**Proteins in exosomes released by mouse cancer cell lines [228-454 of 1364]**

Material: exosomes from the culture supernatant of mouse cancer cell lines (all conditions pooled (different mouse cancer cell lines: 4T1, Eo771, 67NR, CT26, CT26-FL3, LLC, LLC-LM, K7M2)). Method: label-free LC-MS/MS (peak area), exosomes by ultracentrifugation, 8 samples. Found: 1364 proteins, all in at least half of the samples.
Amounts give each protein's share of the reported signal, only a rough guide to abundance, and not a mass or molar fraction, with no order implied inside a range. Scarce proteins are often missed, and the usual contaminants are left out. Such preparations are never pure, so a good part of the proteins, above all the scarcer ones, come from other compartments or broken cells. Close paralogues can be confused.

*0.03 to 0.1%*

| gene name | accession | protein | usual location |
| --- | --- | --- | --- |
| Acly | Q3V117 | ATP citrate lyase |  |
| Actn2 | Q9JI91 | Alpha-actinin-2 | cytoplasm and myofibril |
| Actr2 | P61161 | Actin-related protein 2 | cytoplasm and cytoskeleton |
| Actr3 | Q99JY9 | Actin-related protein 3 | cytoplasm and cytoskeleton |
| Adh5 | P28474 | Alcohol dehydrogenase class-3 | cytoplasm |
| Adk | P55264 | Adenosine kinase | nucleus and cytoplasm |
| Akr1b1 | P45376 | Aldo-keto reductase family 1 member B1 | cytoplasm |
| Akr1b10 | G5E895 | MCG142264, isoform CRA_b |  |
| Akr1b7 | P21300 | Aldo-keto reductase family 1 member B7 | cytoplasm |
| Akr1e2 | Q9DCT1 | 1,5-anhydro-D-fructose reductase | cytoplasm |
| Aldh1l2 | Q8K009 | Mitochondrial 10-formyltetrahydrofolate dehydrogenase | mitochondrion |
| Aldh9a1 | Q9JLJ2 | 4-trimethylaminobutyraldehyde dehydrogenase | cytoplasm and cytosol |
| Aldoc | P05063 | Fructose-bisphosphate aldolase C |  |
| Amy2a5 | P00688 | Pancreatic alpha-amylase 2a5 | secreted and extracellular space |
| Anxa11 | P97384 | Annexin A11 | cytoplasm and melanosome |
| Anxa3 | O35639 | Annexin A3 |  |
| Anxa4 | P97429 | Annexin A4 | zymogen granule membrane |
| Anxa7 | Q07076 | Annexin A7 |  |
| Aprt | P08030 | Adenine phosphoribosyltransferase | cytoplasm |
| Arf4 | P61750 | ADP-ribosylation factor 4 | Golgi and membrane |
| Arf5 | P84084 | ADP-ribosylation factor 5 | Golgi and cytoplasm |
| Arf6 | P62331 | ADP-ribosylation factor 6 | cytoplasm and cytosol |
| Arpc4 | P59999 | Actin-related protein 2/3 complex subunit 4 | cytoplasm and cytoskeleton |
| Atp2b1 | G5E829 | Plasma membrane calcium-transporting ATPase 1 | cell membrane and basolateral cell membrane |
| Atp4a | Q91WH7 | ATPase, H+/K+ exchanging, gastric, alpha polypeptide |  |
| B4galt5 | Q9JMK0 | Beta-1,4-galactosyltransferase 5 | Golgi |
| Banf1 | O54962 | Barrier-to-autointegration factor | nucleus and chromosome |
| Bst2 | Q8R2Q8 | Bone marrow stromal antigen 2 | Golgi and cell membrane |
| C4b | P01029 | Complement C4-B | secreted and cell surface |
| Cap2 | Q9CYT6 | Adenylyl cyclase-associated protein 2 | cell membrane |
| Cbr1 | P48758 | Carbonyl reductase [NADPH] 1 | cytoplasm |
| Cct2 | P80314 | T-complex protein 1 subunit beta | cytoplasm |
| Cct3 | P80318 | T-complex protein 1 subunit gamma | cytoplasm |
| Cct4 | P80315 | T-complex protein 1 subunit delta | cytoplasm and melanosome |
| Cct5 | P80316 | T-complex protein 1 subunit epsilon | cytoplasm and cytoskeleton |
| Cct6a | P80317 | T-complex protein 1 subunit zeta | cytoplasm |
| Cct7 | P80313 | T-complex protein 1 subunit eta | cytoplasm |
| Cct8 | P42932 | T-complex protein 1 subunit theta | cytoplasm and cytoskeleton |
| Cd47 | A0A2R8W6P0 | Leukocyte surface antigen CD47 |  |
| Cdk2 | P97377 | Cyclin-dependent kinase 2 | cytoplasm and cytoskeleton |
| Cdk4 | P30285 | Cyclin-dependent kinase 4 | cytoplasm and nucleus |
| Chmp4b | Q9D8B3 | Charged multivesicular body protein 4b | cytoplasm and cytosol |
| Clec11a | O88200 | C-type lectin domain family 11 member A | cytoplasm and secreted |
| Clic4 | Q9QYB1 | Chloride intracellular channel protein 4 | cytoplasm and cytoskeleton |
| Coro1a | O89053 | Coronin-1A | cytoplasm and cytoskeleton |
| Coro1c | Q9WUM4 | Coronin-1C | cell membrane and cell projection |
| Cpa1 | Q7TPZ8 | Carboxypeptidase A1 | secreted |
| Cpb1 | B2RS76 | Carboxypeptidase B1 (Tissue) |  |
| Cyfip1 | Q7TMB8 | Cytoplasmic FMR1-interacting protein 1 | cytoplasm and perinuclear region |
| Dnaja1 | P63037 | DnaJ homolog subfamily A member 1 | membrane and cytoplasm |
| Dnaja2 | Q9QYJ0 | DnaJ homolog subfamily A member 2 | membrane |
| Dstn | Q9R0P5 | Destrin |  |
| Dync1h1 | Q9JHU4 | Cytoplasmic dynein 1 heavy chain 1 | cytoplasm and cytoskeleton |
| Dynll1 | P63168 | Dynein light chain 1, cytoplasmic | cytoplasm and cytoskeleton |
| Dynll2 | Q9D0M5 | Dynein light chain 2, cytoplasmic | cytoplasm and cytoskeleton |
| Eef1b | O70251 | Elongation factor 1-beta |  |
| Ehd4 | Q9EQP2 | EH domain-containing protein 4 | early endosome membrane and recycling endosome membrane |
| Eif4a3 | Q91VC3 | Eukaryotic initiation factor 4A-III | nucleus and cytoplasm |
| Eif5a | P63242 | Eukaryotic translation initiation factor 5A-1 | cytoplasm and nucleus |
| Epb41l2 | O70318 | Band 4.1-like protein 2 | cytoplasm and cytoskeleton |
| Ephb2 | P54763 | Ephrin type-B receptor 2 | cell membrane and cell projection |
| Ephb4 | E9PWK7 | Ephrin type-B receptor 4 |  |
| Ext1 | P97464 | Exostosin-1 | Golgi and endoplasmic reticulum |
| Farp1 | F8VPU2 | FERM, ARHGEF and pleckstrin domain-containing protein 1 | cell membrane and synapse |
| Fgfr1 | P16092 | Fibroblast growth factor receptor 1 | cell membrane and nucleus |
| Fgfr4 | A0A0R4IZY3 | Fibroblast growth factor receptor |  |
| Flnb | Q80X90 | Filamin-B | cytoplasm and cell cortex |
| Flnc | Q8VHX6 | Filamin-C | cytoplasm and membrane |
| Flot1 | O08917 | Flotillin-1 | cell membrane and endosome |
| Flot2 | Q60634 | Flotillin-2 | cell membrane and membrane |
| Flt4 | P35917 | Vascular endothelial growth factor receptor 3 | cell membrane and cytoplasm |
| Fscn1 | Q61553 | Fascin | cytoplasm and cytosol |
| Fth1 | P09528 | Ferritin heavy chain | cytoplasm and cytoplasmic vesicle |
| Ftl1 | Q9CPX4 | Ferritin |  |
| Galm | Q8K157 | Galactose mutarotase | cytoplasm |
| Gm11214 | V9GX06 | Protein Gm11214 |  |
| Gng5 | Q80SZ7 | Guanine nucleotide-binding protein G(I)/G(S)/G(O) subunit gamma-5 | cell membrane |
| Gsta3 | P30115 | Glutathione S-transferase A3 | cytoplasm |
| Gstp1 | P19157 | Glutathione S-transferase P 1 | cytoplasm and mitochondrion |
| Gstp2 | P46425 | Glutathione S-transferase P 2 |  |
| H1-5 | P43276 | Histone H1.5 | nucleus and chromosome |
| H2-K1 | P01902 | H-2 class I histocompatibility antigen, K-D alpha chain | membrane |
| Hras | Q61411 | GTPase HRas | cell membrane and Golgi |
| Ifitm2 | Q99J93 | Interferon-induced transmembrane protein 2 | cell membrane and lysosome |
| Igfals | A0A0R4J0S2 | Insulin-like growth factor-binding protein complex acid labile subunit |  |
| Igsf8 | Q8R366 | Immunoglobulin superfamily member 8 | cell membrane |
| Ilk | O55222 | Scaffold protein ILK | cell junction and focal adhesion |
| Iqgap1 | Q9JKF1 | Ras GTPase-activating-like protein IQGAP1 | cell membrane and nucleus |
| Ist1 | Q9CX00 | IST1 homolog | cytoplasmic vesicle and cytoplasm |
| Itga5 | P11688 | Integrin alpha-5 | cell membrane and cell junction |
| Itga6 | Q61739 | Integrin alpha-6 | cell membrane |
| Kpnb1 | P70168 | Importin subunit beta-1 | cytoplasm and nucleus |
| Kras | P32883 | GTPase KRas | cell membrane and endomembrane system |
| Krt7 | Q9DCV7 | Keratin, type II cytoskeletal 7 |  |
| Lrp1 | A0A0R4J0I9 | Low density lipoprotein receptor-related protein 1 |  |
| Ly6e | A0A087WQ65 | Lymphocyte antigen 6E |  |
| Mapk1 | P63085 | Mitogen-activated protein kinase 1 | cytoplasm and cytoskeleton |
| Mapk3 | Q63844 | Mitogen-activated protein kinase 3 | cytoplasm and nucleus |
| Mat1a | Q91X83 | S-adenosylmethionine synthase isoform type-1 |  |
| Mtap | Q9CQ65 | S-methyl-5'-thioadenosine phosphorylase | cytoplasm and nucleus |
| Myh10 | Q61879 | Myosin-10 | cell projection and lamellipodium |
| Myh11 | E9QPE7 | Myosin-11 |  |
| Myh14 | K3W4R2 | Myosin-14 |  |
| Myo1c | Q9WTI7 | Unconventional myosin-Ic | cytoplasm and nucleus |
| Myof | Q69ZN7 | Myoferlin | cell membrane and nucleus |
| Nap1l1 | Q3TF41 | Nucleosome assembly protein 1-like 1 |  |
| Nras | A0A0G2JGP4 | GTPase NRas |  |
| Ogn | Q62000 | Mimecan | secreted and extracellular space |
| Pabpc1 | P29341 | Polyadenylate-binding protein 1 | cytoplasm and stress granule |
| Pabpc2 | Q62029 | Poly A binding protein, cytoplasmic 2 |  |
| Pabpc4 | A3KFU5 | Poly A binding protein, cytoplasmic 4 |  |
| Pcbp1 | P60335 | Poly(rC)-binding protein 1 | nucleus and cytoplasm |
| Pcbp2 | Q61990 | Poly(rC)-binding protein 2 | nucleus and cytoplasm |
| Pcolce | Q61398 | Procollagen C-endopeptidase enhancer 1 | secreted |
| Pdcd6 | P12815 | Programmed cell death protein 6 | endoplasmic reticulum and cytoplasmic vesicle |
| Pdgfra | P26618 | Platelet-derived growth factor receptor alpha | cell membrane and cell projection |
| Pdia3 | P27773 | Protein disulfide-isomerase A3 | endoplasmic reticulum and melanosome |
| Pebp1 | P70296 | Phosphatidylethanolamine-binding protein 1 | cytoplasm |
| Pgd | Q9DCD0 | 6-phosphogluconate dehydrogenase, decarboxylating | cytoplasm |
| Pgm1 | Q9D0F9 | Phosphoglucomutase-1 | cytoplasm |
| Pgm5 | Q8BZF8 | Phosphoglucomutase-like protein 5 | cell junction and adherens junction |
| Ppic | P30412 | Peptidyl-prolyl cis-trans isomerase C | cytoplasm |
| Ppp1ca | P62137 | Serine/threonine-protein phosphatase PP1-alpha catalytic subunit | cytoplasm and nucleus |
| Ppp1cb | P62141 | Serine/threonine-protein phosphatase PP1-beta catalytic subunit | cytoplasm and nucleus |
| Ppp1cc | P63087 | Serine/threonine-protein phosphatase PP1-gamma catalytic subunit | cytoplasm and nucleus |
| Ppp2ca | P63330 | Serine/threonine-protein phosphatase 2A catalytic subunit alpha isoform | cytoplasm and nucleus |
| Ppp2cb | P62715 | Serine/threonine-protein phosphatase 2A catalytic subunit beta isoform | cytoplasm and nucleus |
| Ppp2r1a | Q76MZ3 | Serine/threonine-protein phosphatase 2A 65 kDa regulatory subunit A alpha isoform | cytoplasm and nucleus |
| Ppp2r1b | Q7TNP2 | Serine/threonine-protein phosphatase 2A 65 kDa regulatory subunit A beta isoform |  |
| Prdx2 | Q61171 | Peroxiredoxin-2 | cytoplasm |
| Prdx6 | O08709 | Peroxiredoxin-6 | cytoplasm and lysosome |
| Prdx6b | Q8BG37 | Peroxiredoxin-6 |  |
| Psat1 | Q99K85 | Phosphoserine aminotransferase |  |
| Ptges3 | Q9R0Q7 | Prostaglandin E synthase 3 | cytoplasm |
| Pygb | Q8CI94 | Glycogen phosphorylase, brain form |  |
| Pygm | Q9WUB3 | Glycogen phosphorylase, muscle form |  |
| Rack1 | P68040 | Small ribosomal subunit protein RACK1 | cell membrane and cytoplasm |
| Ralb | Q9JIW9 | Ras-related protein Ral-B | cell membrane and midbody |
| Rap2a | Q80ZJ1 | Ras-related protein Rap-2a | midbody and cell projection |
| Rap2b | P61226 | Ras-related protein Rap-2b | recycling endosome membrane |
| Rap2c | Q8BU31 | Ras-related protein Rap-2c | cytoplasm and recycling endosome membrane |
| Rhob | P62746 | Rho-related GTP-binding protein RhoB | late endosome membrane and cell membrane |
| Rhog | P84096 | Rho-related GTP-binding protein RhoG | cell membrane |
| Rpl10 | Q6ZWV3 | Large ribosomal subunit protein uL16 | cytoplasm |
| Rpl11 | Q9CXW4 | Large ribosomal subunit protein uL5 | nucleus and nucleolus |
| Rpl13 | P47963 | Large ribosomal subunit protein eL13 | cytoplasm |
| Rpl14 | Q9CR57 | Large ribosomal subunit protein eL14 | cytoplasm |
| Rpl15 | Q9CZM2 | Large ribosomal subunit protein eL15 | cytoplasm |
| Rpl17 | Q9CPR4 | Large ribosomal subunit protein uL22 | cytoplasm |
| Rpl18 | P35980 | Large ribosomal subunit protein eL18 | cytoplasm and cytosol |
| Rpl18a | P62717 | Large ribosomal subunit protein eL20 | cytoplasm |
| Rpl21 | O09167 | Large ribosomal subunit protein eL21 | cytoplasm and cytosol |
| Rpl24 | Q8BP67 | Large ribosomal subunit protein eL24 | cytoplasm |
| Rpl27 | P61358 | Large ribosomal subunit protein eL27 | cytoplasm and cytosol |
| Rpl27a | P14115 | Large ribosomal subunit protein uL15 | cytoplasm |
| Rpl5 | P47962 | Large ribosomal subunit protein uL18 | cytoplasm and nucleus |
| Rpl6 | P47911 | Large ribosomal subunit protein eL6 | cytoplasm and cytosol |
| Rpl7a | P12970 | Large ribosomal subunit protein eL8 | cytoplasm |
| Rplp0 | P14869 | Large ribosomal subunit protein uL10 | nucleus and cytoplasm |
| Rplp2 | P99027 | Large ribosomal subunit protein P2 |  |
| Rps16 | P14131 | Small ribosomal subunit protein uS9 | cytoplasm and nucleus |
| Rps18 | P62270 | Small ribosomal subunit protein uS13 | cytoplasm |
| Rps23 | P62267 | Small ribosomal subunit protein uS12 | cytoplasm and cytosol |
| Rps25 | A0A1L1SQA8 | 40S ribosomal protein S25 |  |
| Rps26 | P62855 | Small ribosomal subunit protein eS26 | cytoplasm and cytosol |
| Rps3 | P62908 | Small ribosomal subunit protein uS3 | cytoplasm and nucleus |
| Rps3a | P97351 | Small ribosomal subunit protein eS1 | cytoplasm and nucleus |
| Rps4x | P62702 | Small ribosomal subunit protein eS4 | cytoplasm and nucleus |
| Rps5 | D3YYM6 | 40S ribosomal protein S5 |  |
| Rps6 | P62754 | Small ribosomal subunit protein eS6 | cytoplasm and nucleus |
| Rps9 | Q6ZWN5 | Small ribosomal subunit protein uS4 | cytoplasm and nucleus |
| Rpsa | P14206 | Small ribosomal subunit protein uS2 | cell membrane and cytoplasm |
| Rras | P10833 | Ras-related protein R-Ras | cell membrane |
| Sept10 | A0A0R4J233 | Septin-10 |  |
| Sept11 | A0A0J9YTY0 | Septin-11 |  |
| Sept14 | S4R2P6 | Septin-14 |  |
| Sept7 | E9Q1G8 | Septin-7 |  |
| Sept8 | B7ZC46 | Septin 8 |  |
| Septin8 | Q8CHH9 | Septin-8 | cytoplasm and cytoskeleton |
| Serpinh1 | P19324 | Serpin H1 | endoplasmic reticulum |
| Slc38a2 | Q8CFE6 | Sodium-coupled neutral amino acid symporter 2 | cell membrane |
| Slc7a1 | Q09143 | High affinity cationic amino acid transporter 1 | cell membrane |
| Slc7a5 | Q9Z127 | Large neutral amino acids transporter small subunit 1 | apical cell membrane and cell membrane |
| St13 | F8WJK8 | Hsc70-interacting protein |  |
| Stom | P54116 | Stomatin | cell membrane and cytoplasm |
| Tagln2 | Q9WVA4 | Transgelin-2 |  |
| Tcp1 | P11983 | T-complex protein 1 subunit alpha | cytoplasm and cytosol |
| Thbs2 | Q03350 | Thrombospondin-2 |  |
| Tln2 | E9PUM4 | Talin-2 |  |
| Tpm3 | D3Z6I8 | Tropomyosin alpha-3 chain |  |
| Tpm3-rs7 | D3Z2H9 | Tropomyosin 3, related sequence 7 |  |
| Tpt1 | P63028 | Translationally-controlled tumor protein | cytoplasm |
| Tsg101 | Q61187 | Tumor susceptibility gene 101 protein | cytoplasm and early endosome membrane |
| Tspan9 | Q8BJU2 | Tetraspanin-9 | membrane |
| Uba1 | Q02053 | Ubiquitin-like modifier-activating enzyme 1 | cytoplasm and mitochondrion |
| Uba1y | P31254 | Ubiquitin-like modifier-activating enzyme 1 Y |  |
| Ugdh | O70475 | UDP-glucose 6-dehydrogenase |  |
| Vps4b | P46467 | Vacuolar protein sorting-associated protein 4B | late endosome membrane |

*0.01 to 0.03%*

| gene | protein id | protein name | usual location |
| --- | --- | --- | --- |
| Actn3 | O88990 | Alpha-actinin-3 |  |
| Aldob | Q91Y97 | Fructose-bisphosphate aldolase B | cytoplasm and cytosol |
| Anxa6 | F8WIT2 | Annexin |  |
| B4galt1 | P15535 | Beta-1,4-galactosyltransferase 1 | Golgi and cell membrane |
| Capza1 | Q5RKN9 | Capping protein (Actin filament) muscle Z-line, alpha 1 |  |
| Cdk5 | P49615 | Cyclin-dependent kinase 5 | nucleus and cytoplasm |
| Cyfip2 | Q5SQX6 | Cytoplasmic FMR1-interacting protein 2 | cytoplasm and nucleus |
| Fasn | P19096 | Fatty acid synthase | cytoplasm and melanosome |
| Fyn | P39688 | Tyrosine-protein kinase Fyn | cytoplasm and nucleus |
| Hck | F6UND7 | Tyrosine-protein kinase HCK |  |
| Hint1 | P70349 | Adenosine 5'-monophosphoramidase HINT1 | cytoplasm and nucleus |
| Kng2 | Q6S9I0 | Kng2 protein |  |
| Mthfd1 | Q922D8 | C-1-tetrahydrofolate synthase, cytoplasmic | cytoplasm |
| Mybpc3 | Q3TF37 | Myosin-binding protein C, cardiac-type |  |
| Niban2 | Q8R1F1 | Protein Niban 2 | cytoplasm and cytosol |
| Omd | O35103 | Osteomodulin | secreted and extracellular space |
| Pcbp3 | P57722 | Poly(rC)-binding protein 3 | cytoplasm |
| Plscr3 | Q9JIZ9 | Phospholipid scramblase 3 | mitochondrion and nucleus |
| Plxnb2 | B2RXS4 | Plexin-B2 | cell membrane |
| Rgn | Q64374 | Regucalcin | cytoplasm |
| Rhoj | Q9ER71 | Rho-related GTP-binding protein RhoJ | cell membrane |
| Rpl13a | P19253 | Large ribosomal subunit protein uL13 | cytoplasm |
| Rpl28 | P41105 | Large ribosomal subunit protein eL28 | cytoplasm |
| Rplp1 | P47955 | Large ribosomal subunit protein P1 |  |
| Stip1 | Q60864 | Stress-induced-phosphoprotein 1 | cytoplasm and nucleus |
| Tpm1 | E9Q450 | Tropomyosin alpha-1 chain |  |
| Vat1 | Q62465 | Synaptic vesicle membrane protein VAT-1 homolog | cytoplasm and mitochondrion |
| Vcp | Q01853 | Transitional endoplasmic reticulum ATPase | cytoplasm and cytosol |
| Yes1 | Q04736 | Tyrosine-protein kinase Yes | cell membrane and cytoplasm |